petA (Cytochrome f), Arabidopsis thaliana [P56771]

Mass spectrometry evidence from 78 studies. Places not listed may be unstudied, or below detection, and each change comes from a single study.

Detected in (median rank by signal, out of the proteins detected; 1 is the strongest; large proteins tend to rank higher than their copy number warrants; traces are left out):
- shoot; rank 48 of 4100 (6 studies, 38 to 330)
- leaf epidermis (Arabidopsis thaliana with Fusarium graminearum); rank 55 of 3600 (1 study)
- whole plant; rank 65 of 4600 (5 studies, 29 to 1300)
- leaf epidermis; rank 69 of 3700 (1 study)
- rosette; rank 61 of 2700 (4 studies, 35 to 840)
- leaf; rank 63 of 2300 (16 studies, middle half 34 to 88)
- seedling; rank 100 of 3800 (21 studies, middle half 46 to 180)
- seedling (Arabidopsis thaliana with Actinacidiphila bryophytorum); rank 98 of 2400 (1 study)
- seedling (Arabidopsis thaliana with Actinacidiphila cocklensis); rank 110 of 2400 (1 study)
- seed; rank 660 of 7800 (1 study)
- mature pollen; rank 550 of 3700 (1 study)
- leaf trichomes; rank 290 of 940 (1 study)
- dry seed; rank 1100 of 2800 (1 study)
- phyllosphere (Methylobacterium extorquens with Arabidopsis thaliana); rank 1500 of 2200 (1 study)
- cell suspension culture; rank 2200 of 4800 (1 study)
- root; rank 3500 of 5700 (4 studies, 610 to 4900)

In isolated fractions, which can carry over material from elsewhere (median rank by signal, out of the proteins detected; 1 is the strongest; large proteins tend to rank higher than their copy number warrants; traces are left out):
- chloroplasts; rank 14 of 2000 (2 studies, 12 to 17)
- leaf, thylakoid BN-PAGE band 2; rank 9 of 440 (1 study)
- thylakoid, stroma lamellae; rank 10 of 410 (1 study)
- leaf, thylakoid BN-PAGE band 3; rank 11 of 380 (1 study)
- shoot, thylakoids; rank 30 of 2600 (1 study)
- leaf, chloroplasts; rank 27 of 1400 (1 study)
- leaf, plasmodesmata; rank 10 of 150 (1 study)
- leaf, thylakoid membranes; rank 30 of 1100 (3 studies, 12 to 33)
- leaf, soluble fraction; rank 46 of 2000 (2 studies, 15 to 76)
- leaf, lipid droplets; rank 15 of 140 (1 study)
- thylakoid, grana; rank 21 of 240 (1 study)
- leaf, thylakoid BN-PAGE band 1; rank 36 of 460 (1 study)
- leaf, cell wall; rank 150 of 2300 (1 study)
- inflorescence, nuclei-enriched extract; rank 190 of 3200 (1 study)
- leaf, membranes; rank 200 of 2000 (2 studies, 8 to 400)
- root, plasma membrane; rank 480 of 4800 (1 study)
- leaf nuclei, nuclear extract; rank 310 of 1600 (1 study)
- hypocotyl, membranes; rank 260 of 910 (1 study)
- seed, polysomes; rank 790 of 5300 (1 study)
- seed, monosomes; rank 950 of 6300 (1 study)

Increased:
- YFP-AFP2 overexpression vs dwa1 dwa2 double mutant, both in dwa1 dwa2 background, in dry seeds of Arabidopsis thaliana: 3.1x (n=3)
- imbibed (48 h) vs after-ripened seeds, monosomal fraction, in seeds of Arabidopsis thaliana accession Cvi-0: 2.4x (n=3)
- 24 h white light vs 0 h (etiolated), in whole seedlings of Arabidopsis thaliana Col-0 grown 3 days in the dark: 2.8x (n=3)
- 48 h white light vs 0 h (etiolated), in whole seedlings of Arabidopsis thaliana Col-0 grown 3 days in the dark: 4.9x (n=3)
- 72 h white light vs 0 h (etiolated), in whole seedlings of Arabidopsis thaliana Col-0 grown 3 days in the dark: 7x (n=3)
- 96 h white light vs 0 h (etiolated), in whole seedlings of Arabidopsis thaliana Col-0 grown 3 days in the dark: 8.1x (n=3)
- light-grown vs dark-grown, in Arabidopsis thaliana cell suspension cultures: 10x (n=4)

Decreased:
- iron deficiency vs control, in rosette leaves of hydroponically grown Arabidopsis thaliana Col-0 plants: 3.4x (n=4)
- simultaneous copper and iron deficiency vs control, in rosette leaves of hydroponically grown Arabidopsis thaliana Col-0 plants: 5.1x (n=4)
- at2g04360-1/pfsc1-1 mutant vs wild type Col-0, in leaves of Arabidopsis thaliana plants: 3.1x (n=4)
- gun1-101 clpc1 double mutant (20 days) vs wild type (11 days), in seedlings of Arabidopsis thaliana Col-0: 2.4x (n=3)
- bpg2-2 mutant vs wild type, in 3-day-old Arabidopsis thaliana seedlings: 3.6x (n=3)
- bpg2 mutant with heterozygous uS10c deletion vs wild type, in 3-day-old Arabidopsis thaliana seedlings: 9.5x (n=3)
- 150 mM NaCl for 2 days vs untreated, in Col-0, in seedlings of Arabidopsis thaliana Col-0: 3.8x (n=3)
- lincomycin vs untreated, in Col-0, in 6-day-old Arabidopsis thaliana Col-0 seedlings: 1500x (n=3)
- lincomycin vs untreated, in gun1-102 mutant, in 6-day-old Arabidopsis thaliana gun1-102 mutant seedlings: 1700x (n=3)
- var1-1 mutant vs wild type, under cold stress at 12 °C, in whole Arabidopsis thaliana plants: 29x (n=3)
- proUBQ10::sfGFP-MfnG (OMY-producing) vs wild type, in shoots of 14-day-old Arabidopsis thaliana seedlings grown on MS Gelzan plates: 2x (n=3)
- carbon starvation vs control with carbon, in Arabidopsis thaliana Col-0 plants: 2.1x (n=4)
- nitrogen starvation vs control with nitrogen, in Arabidopsis thaliana Col-0 plants: 3.6x (n=4)
- carbon starvation vs control with carbon, in atg5 knockout, in Arabidopsis thaliana plants: 3.8x (n=4)
- nitrogen starvation vs control with nitrogen, in atg5 knockout, in Arabidopsis thaliana plants: 3.7x (n=4); this study has 4 more such comparisons

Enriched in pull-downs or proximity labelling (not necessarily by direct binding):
- SWP73B-YFP pull-down vs YFP-only control, in anti-GFP pull-downs from three-week-old Arabidopsis thaliana plants: 2.7x (n=6)
- AtMC3-GFP pull-down vs wild-type (no GFP) pull-down, both well-watered, in anti-GFP pull-downs from 3-week-old Arabidopsis thaliana plants: 4.2x (n=4)

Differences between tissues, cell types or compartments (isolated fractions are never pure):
- purified trichomes vs trichome-depleted leaf, in Arabidopsis thaliana: 17x lower (n=4)